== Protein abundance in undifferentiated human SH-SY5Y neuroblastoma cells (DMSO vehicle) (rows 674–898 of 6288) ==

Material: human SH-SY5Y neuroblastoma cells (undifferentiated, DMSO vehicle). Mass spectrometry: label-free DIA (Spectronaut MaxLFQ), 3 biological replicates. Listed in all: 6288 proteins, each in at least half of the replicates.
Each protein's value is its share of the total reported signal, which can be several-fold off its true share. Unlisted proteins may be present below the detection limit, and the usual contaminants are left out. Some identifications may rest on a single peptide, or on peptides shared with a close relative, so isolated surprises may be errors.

- MARS1 (Methionine--tRNA ligase, cytoplasmic): 0.022%
- SCARB2 (Lysosome membrane protein 2): 0.022%
- S100A11 (Protein S100-A11): 0.022%
- DHX30 (ATP-dependent RNA helicase DHX30): 0.022%
- LETM1 (Mitochondrial proton/calcium exchanger protein): 0.022%
- CDK6 (Cyclin-dependent kinase 6): 0.022%
- RPL15 (Large ribosomal subunit protein eL15): 0.022%
- EIF2S2 (Eukaryotic translation initiation factor 2 subunit 2): 0.021%
- TXNL1 (Thioredoxin-like protein 1): 0.021%
- C11orf96 (Uncharacterized protein C11orf96): 0.021%
- SNRPB (Small nuclear ribonucleoprotein-associated proteins B and B'): 0.021%
- PLS3 (Plastin-3): 0.021%
- TMX1 (Thioredoxin-related transmembrane protein 1): 0.021%
- H1-4 (Histone H1.4): 0.021%, seen in 2 of 3
- PEBP1 (Phosphatidylethanolamine-binding protein 1): 0.021%
- SARNP (SAP domain-containing ribonucleoprotein): 0.021%
- CSTB (Cystatin-B): 0.021%
- CNOT1 (CCR4-NOT transcription complex subunit 1): 0.021%
- RPL36 (Large ribosomal subunit protein eL36): 0.021%
- SMC2 (Structural maintenance of chromosomes protein 2): 0.021%
- LSM3 (U6 snRNA-associated Sm-like protein LSm3): 0.021%
- UBTF (Nucleolar transcription factor 1): 0.021%
- VGF (Neurosecretory protein VGF): 0.021%
- SNU13 (Isoform of P55769, Ribonucloprotein): 0.021%
- KIF21A (Kinesin-like protein KIF21A): 0.02%
- LONP1 (Isoform of P36776, Lon protease homolog, mitochondrial): 0.02%
- ACADVL (Very long-chain specific acyl-CoA dehydrogenase, mitochondrial): 0.02%
- PLOD3 (Multifunctional procollagen lysine hydroxylase and glycosyltransferase LH3): 0.02%
- CDK1 (Cyclin-dependent kinase 1): 0.02%
- PSMD12 (26S proteasome non-ATPase regulatory subunit 12): 0.02%
- PDHB (Pyruvate dehydrogenase E1 component subunit beta, mitochondrial): 0.02%
- ACADM (Medium-chain specific acyl-CoA dehydrogenase, mitochondrial): 0.02%
- PSMA3 (Proteasome subunit alpha type-3): 0.02%
- NUP98 (Nuclear pore complex protein Nup98-Nup96): 0.02%
- KIF2A (Kinesin-like protein KIF2A): 0.02%
- RPA2 (Replication protein A 32 kDa subunit): 0.02%
- RCC1 (Regulator of chromosome condensation): 0.02%
- RAB14 (Ras-related protein Rab-14): 0.02%
- ADSS2 (Adenylosuccinate synthetase isozyme 2): 0.02%
- USO1 (General vesicular transport factor p115): 0.02%
- ACTR1A (Alpha-centractin): 0.02%
- JPT2 (Jupiter microtubule associated homolog 2): 0.02%
- KIF5C (Kinesin heavy chain isoform 5C): 0.02%
- RNH1 (Ribonuclease inhibitor): 0.02%
- RPS8 (Small ribosomal subunit protein eS8): 0.019%
- COX7A2 (Cytochrome c oxidase subunit 7A2, mitochondrial): 0.019%
- UBR4 (E3 ubiquitin-protein ligase UBR4): 0.019%
- DDAH2 (Putative hydrolase DDAH2): 0.019%
- NUCB1 (Nucleobindin-1): 0.019%
- SPAG9 (C-Jun-amino-terminal kinase-interacting protein 4): 0.019%
- RO60 (RNA-binding protein RO60): 0.019%
- MYO1B (Unconventional myosin-Ib): 0.019%
- SLC1A5 (Neutral amino acid transporter B(0)): 0.019%
- PIN4 (Peptidyl-prolyl cis-trans isomerase NIMA-interacting 4): 0.019%
- SUMO1 (Small ubiquitin-related modifier 1): 0.019%
- EMD (Emerin): 0.019%
- RNPS1 (RNA-binding protein with serine-rich domain 1): 0.019%
- EIF6 (Eukaryotic translation initiation factor 6): 0.019%
- NDUFS3 (NADH dehydrogenase [ubiquinone] iron-sulfur protein 3, mitochondrial): 0.019%
- SCRN1 (Secernin-1): 0.019%
- SMCHD1 (Structural maintenance of chromosomes flexible hinge domain-containing protein 1): 0.019%
- PAFAH1B1 (Platelet-activating factor acetylhydrolase IB subunit beta): 0.019%
- YLPM1 (YLP motif-containing protein 1): 0.019%
- PLCG1 (1-phosphatidylinositol 4,5-bisphosphate phosphodiesterase gamma-1): 0.019%
- SART3 (Isoform of Q15020, Squamous cell carcinoma antigen recognized by T-cells 3): 0.019%
- SRM (Spermidine synthase): 0.019%
- CEP170 (Centrosomal protein of 170 kDa): 0.019%
- NOP58 (Nucleolar protein 58): 0.019%
- GNAI1 (Guanine nucleotide-binding protein G(i) subunit alpha-1): 0.019%
- HADH (Hydroxyacyl-coenzyme A dehydrogenase, mitochondrial): 0.019%
- PDHA1 (Pyruvate dehydrogenase E1 component subunit alpha, somatic form, mitochondrial): 0.019%
- NOP2 (28S rRNA (cytosine(4447)-C(5))-methyltransferase): 0.019%
- ZNF207 (BUB3-interacting and GLEBS motif-containing protein ZNF207): 0.019%
- DLST (Dihydrolipoyllysine-residue succinyltransferase component of 2-oxoglutarate dehydrogenase complex, mitochondrial): 0.018%
- MRTO4 (mRNA turnover protein 4 homolog): 0.018%
- NOLC1 (Nucleolar and coiled-body phosphoprotein 1): 0.018%
- PGLS (6-phosphogluconolactonase): 0.018%
- MAPRE1 (Microtubule-associated protein RP/EB family member 1): 0.018%
- RPL24 (Large ribosomal subunit protein eL24): 0.018%
- SUMO2 (Small ubiquitin-related modifier 2): 0.018%
- SCRIB (Protein scribble homolog): 0.018%
- POLR2A (DNA-directed RNA polymerase II subunit RPB1): 0.018%
- RTRAF (RNA transcription, translation and transport factor protein): 0.018%
- SH3BGRL (Adapter SH3BGRL): 0.018%
- ETFB (Electron transfer flavoprotein subunit beta): 0.018%
- AP2B1 (AP-2 complex subunit beta): 0.018%
- CACNA2D1 (Voltage-dependent calcium channel subunit alpha-2/delta-1): 0.018%
- AK1 (Adenylate kinase isoenzyme 1): 0.018%
- NDUFS1 (NADH-ubiquinone oxidoreductase 75 kDa subunit, mitochondrial): 0.018%
- UBE2M (NEDD8-conjugating enzyme Ubc12): 0.018%
- IGF2BP3 (Insulin-like growth factor 2 mRNA-binding protein 3): 0.018%
- STRAP (Serine-threonine kinase receptor-associated protein): 0.018%
- NNT (NAD(P) transhydrogenase, mitochondrial): 0.018%
- FKBP10 (Peptidyl-prolyl cis-trans isomerase FKBP10): 0.018%
- CHAMP1 (Chromosome alignment-maintaining phosphoprotein 1): 0.018%
- ASNS (Asparagine synthetase [glutamine-hydrolyzing]): 0.018%
- SLC25A24 (Mitochondrial adenyl nucleotide antiporter SLC25A24): 0.018%
- RNPEP (Aminopeptidase B): 0.018%
- GGCT (Gamma-glutamylcyclotransferase): 0.017%
- TNPO2 (Transportin-2): 0.017%
- BYSL (Bystin): 0.017%
- SEC23B (Protein transport protein Sec23B): 0.017%
- ENO2 (Gamma-enolase): 0.017%
- COL3A1 (Collagen alpha-1(III) chain): 0.017%
- LRRC47 (Leucine-rich repeat-containing protein 47): 0.017%
- ABCE1 (ATP-binding cassette sub-family E member 1): 0.017%
- LMAN1 (Protein ERGIC-53): 0.017%
- EIF3H (Eukaryotic translation initiation factor 3 subunit H): 0.017%
- RSL1D1 (Ribosomal L1 domain-containing protein 1): 0.017%
- IRGQ (Immunity-related GTPase family Q protein): 0.017%
- CHMP2A (Charged multivesicular body protein 2a): 0.017%
- FKBP3 (Peptidyl-prolyl cis-trans isomerase FKBP3): 0.017%
- CAPNS1 (Calpain small subunit 1): 0.017%
- PRPF40A (Pre-mRNA-processing factor 40 homolog A): 0.017%
- PSMD8 (26S proteasome non-ATPase regulatory subunit 8): 0.017%
- TXNDC12 (Thioredoxin domain-containing protein 12): 0.017%
- DNAJA1 (DnaJ homolog subfamily A member 1): 0.017%
- TNPO1 (Transportin-1): 0.017%
- ARID1A (AT-rich interactive domain-containing protein 1A): 0.017%
- MIF (Macrophage migration inhibitory factor): 0.017%
- DYNLRB1 (Dynein light chain roadblock-type 1): 0.017%
- FDPS (Farnesyl pyrophosphate synthase): 0.017%
- PREP (Prolyl endopeptidase): 0.017%
- DIS3 (Exosome complex exonuclease RRP44): 0.017%
- CYFIP1 (Cytoplasmic FMR1-interacting protein 1): 0.017%
- COX6C (Cytochrome c oxidase subunit 6C): 0.017%
- ATP5PO (ATP synthase peripheral stalk subunit OSCP, mitochondrial): 0.017%
- DNM2 (Dynamin-2): 0.017%
- NT5DC2 (5'-nucleotidase domain-containing protein 2): 0.017%
- SRP14 (Signal recognition particle 14 kDa protein): 0.017%
- C1QBP (Complement component 1 Q subcomponent-binding protein, mitochondrial): 0.017%
- PPP3CA (Protein phosphatase 3 catalytic subunit alpha): 0.017%
- CSDE1 (Cold shock domain-containing protein E1): 0.017%
- SON (Protein SON): 0.017%
- LTA4H (Leukotriene A-4 hydrolase): 0.017%
- WBP11 (WW domain-binding protein 11): 0.017%
- XPO5 (Exportin-5): 0.016%
- EIF5B (Eukaryotic translation initiation factor 5B): 0.016%
- EIF2S3 (Eukaryotic translation initiation factor 2 subunit 3): 0.016%
- WDR12 (Ribosome biogenesis protein WDR12): 0.016%
- ERO1A (ERO1-like protein alpha): 0.016%
- CUL4A (Cullin-4A): 0.016%
- CPNE1 (Copine-1): 0.016%
- UQCRFS1 (Cytochrome b-c1 complex subunit Rieske, mitochondrial): 0.016%
- LUC7L2 (Putative RNA-binding protein Luc7-like 2): 0.016%
- USP7 (Ubiquitin carboxyl-terminal hydrolase 7): 0.016%
- GLRX3 (Glutaredoxin-3): 0.016%
- SH3PXD2B (SH3 and PX domain-containing protein 2B): 0.016%
- ACO2 (Aconitate hydratase, mitochondrial): 0.016%
- SNRNP40 (U5 small nuclear ribonucleoprotein 40 kDa protein): 0.016%
- HSD17B10 (3-hydroxyacyl-CoA dehydrogenase type-2): 0.016%
- BTF3 (Transcription factor BTF3): 0.016%
- LARP1 (La-related protein 1): 0.016%
- DTYMK (Thymidylate kinase): 0.016%
- TCEA1 (Transcription elongation factor A protein 1): 0.016%
- STAG2 (Cohesin subunit SA-2): 0.016%
- PSMD14 (26S proteasome non-ATPase regulatory subunit 14): 0.016%
- VTA1 (Vacuolar protein sorting-associated protein VTA1 homolog): 0.016%
- SUCLG2 (Succinate--CoA ligase [GDP-forming] subunit beta, mitochondrial): 0.016%
- NUP214 (Nuclear pore complex protein Nup214): 0.016%
- NUP205 (Nuclear pore complex protein Nup205): 0.016%
- DLAT (Dihydrolipoyllysine-residue acetyltransferase component of pyruvate dehydrogenase complex, mitochondrial): 0.016%
- NCBP1 (Nuclear cap-binding protein subunit 1): 0.016%
- CLIC4 (Chloride intracellular channel protein 4): 0.016%
- UGDH (UDP-glucose 6-dehydrogenase): 0.016%
- KYAT3 (Kynurenine--oxoglutarate transaminase 3): 0.016%
- NAT10 (RNA cytidine acetyltransferase): 0.015%
- PDCD10 (Programmed cell death protein 10): 0.015%
- IDH1 (Isocitrate dehydrogenase [NADP] cytoplasmic): 0.015%
- DNAJC8 (DnaJ homolog subfamily C member 8): 0.015%
- ATRX (Transcriptional regulator ATRX): 0.015%
- CNP (2',3'-cyclic-nucleotide 3'-phosphodiesterase): 0.015%
- CDC73 (Parafibromin): 0.015%
- RPL34 (Large ribosomal subunit protein eL34): 0.015%
- RPL31 (Large ribosomal subunit protein eL31): 0.015%
- GSS (Glutathione synthetase): 0.015%
- NCKAP1 (Nck-associated protein 1): 0.015%
- LUC7L (Putative RNA-binding protein Luc7-like 1): 0.015%
- ATP13A1 (Endoplasmic reticulum transmembrane helix translocase): 0.015%
- MAP2K6 (Dual specificity mitogen-activated protein kinase kinase 6): 0.015%
- CYB5R3 (NADH-cytochrome b5 reductase 3): 0.015%
- CSTF2 (Cleavage stimulation factor subunit 2): 0.015%
- SF3A3 (Splicing factor 3A subunit 3): 0.015%
- DBH (Dopamine beta-hydroxylase): 0.015%
- VAPA (Vesicle-associated membrane protein-associated protein A): 0.015%
- PEPD (Xaa-Pro dipeptidase): 0.015%
- NFIB (Isoform of O00712, Nuclear factor 1): 0.015%
- RANGAP1 (Ran GTPase-activating protein 1): 0.015%
- OCIAD1 (OCIA domain-containing protein 1): 0.015%
- CBS (Cystathionine beta-synthase): 0.015%
- CPSF7 (Cleavage and polyadenylation specificity factor subunit 7): 0.015%
- TP53I3 (Quinone oxidoreductase PIG3): 0.015%
- ADD1 (Alpha-adducin): 0.015%
- RANBP3 (Ran-binding protein 3): 0.015%
- DOCK7 (Dedicator of cytokinesis protein 7): 0.015%
- FAM98B (Protein FAM98B): 0.015%
- RAB6A (Ras-related protein Rab-6A): 0.014%
- SART1 (U4/U6.U5 tri-snRNP-associated protein 1): 0.014%
- DNAJC9 (DnaJ homolog subfamily C member 9): 0.014%
- PFDN6 (Prefoldin subunit 6): 0.014%
- CAPN1 (Calpain-1 catalytic subunit): 0.014%
- DPYSL5 (Dihydropyrimidinase-related protein 5): 0.014%
- SNRPD1 (Small nuclear ribonucleoprotein Sm D1): 0.014%
- POLR2B (DNA-directed RNA polymerase II subunit RPB2): 0.014%
- ATP6V1B2 (V-type proton ATPase subunit B, brain isoform): 0.014%
- RBM39 (RNA-binding protein 39): 0.014%
- DCTN2 (Dynactin subunit 2): 0.014%
- PSMB2 (Proteasome subunit beta type-2): 0.014%
- PGM2 (Phosphopentomutase): 0.014%
- PSMA2 (Proteasome subunit alpha type-2): 0.014%
- CAPN2 (Calpain-2 catalytic subunit): 0.014%
- EGFR (Epidermal growth factor receptor): 0.014%
- PFDN2 (Prefoldin subunit 2): 0.014%
- PCNP (PEST proteolytic signal-containing nuclear protein): 0.014%
- NME4 (Nucleoside diphosphate kinase, mitochondrial): 0.014%
- TRMT10C (tRNA methyltransferase 10 homolog C): 0.014%
- LYPLA1 (Acyl-protein thioesterase 1): 0.014%
- GBA1 (Lysosomal acid glucosylceramidase): 0.014%
- UMPS (Uridine 5'-monophosphate synthase): 0.014%
- MACF1 (Isoform of Q9UPN3, Microtubule-actin cross-linking factor 1, isoforms 6/7): 0.014%
- RCN1 (Reticulocalbin-1): 0.014%
- TMED9 (Transmembrane emp24 domain-containing protein 9): 0.014%
- PSPH (Phosphoserine phosphatase): 0.014%
- NAMPT (Nicotinamide phosphoribosyltransferase): 0.014%
- SNRPA (U1 small nuclear ribonucleoprotein A): 0.014%